== ADP-ribosylhydrolase ARH3 (Adprs) in Rattus norvegicus ==

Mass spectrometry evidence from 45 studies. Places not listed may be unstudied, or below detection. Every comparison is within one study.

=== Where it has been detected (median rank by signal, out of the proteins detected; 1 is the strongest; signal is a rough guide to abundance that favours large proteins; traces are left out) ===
* PC12 cells; #980 of 3900 (1 study)
* heart left ventricle; #1100 of 3300 (2 studies, 180 to 2000)
* INS-1 cells; #1400 of 5000 (1 study)
* INS-1E cells; #2000 of 10000 (1 study)
* atrial cardiomyocytes; #1300 of 4400 (1 study)
* glomerulus; #1600 of 6200 (1 study)
* kidney tubules; #1600 of 5900 (1 study)
* visual cortex; #940 of 1900 (1 study)
* kidney; #1900 of 7300 (3 studies, 1500 to 2500)
* brain; #1800 of 6100 (2 studies, 1600 to 1900)
* testis; #1700 of 5600 (1 study)
* lung; #2000 of 7600 (2 studies, 1500 to 2500)
* skeletal muscle; #1400 of 3400 (1 study)
* NR8383 cells; #1800 of 6000 (1 study)
* cortical neurons; #1700 of 4700 (1 study)
* cardiomyocytes; #1600 of 4000 (1 study)
* bone marrow mesenchymal stromal cells; #2200 of 7300 (1 study)
* spinal cord; #2200 of 6700 (2 studies, 1600 to 2800)
* ovary; #1300 of 2400 (1 study)
* hippocampus; #2000 of 5200 (6 studies, 1100 to 3200)
* medial amygdala; #1900 of 4500 (1 study)
* cultured neuronal cells; #2300 of 6300 (1 study)
* frontal cortex; #2300 of 5800 (2 studies, 1100 to 3500)
* heart; #2100 of 4500 (4 studies, 1200 to 2300)
* astrocytes; #2000 of 3700 (1 study)
* submandibular gland; #2200 of 4700 (1 study)
* RCS cells; #1900 of 3400 (1 study)
* liver; #2100 of 3700 (5 studies, 1800 to 2300)
* trigeminal ganglion; #2400 of 4800 (1 study)
* prostate; #2100 of 3900 (1 study)
* neocortex; #2000 of 3300 (1 study)
* cerebellum molecular layer; #2600 of 5100 (1 study)
* cerebral cortex; #2400 of 3900 (1 study)
* medial prefrontal cortex; #2900 of 4500 (1 study)

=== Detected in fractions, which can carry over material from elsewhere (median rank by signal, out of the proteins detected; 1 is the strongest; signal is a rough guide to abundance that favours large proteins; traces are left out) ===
* INS-1E cells, cytoplasm; #1200 of 6800 (1 study)

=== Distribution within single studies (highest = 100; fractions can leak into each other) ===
* fractions of INS-1E cells: cytoplasm 100, whole 41, membranes 6, nucleus 2

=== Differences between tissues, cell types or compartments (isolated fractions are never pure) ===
* Rattus norvegicus INS-1E cells | cytoplasm vs total lysate | 1.8× higher (n=3)
* Rattus norvegicus INS-1E cells | membrane fraction vs total lysate | 7.8× lower (n=3)
* Rattus norvegicus INS-1E cells | nucleus vs total lysate | 17× lower (n=3)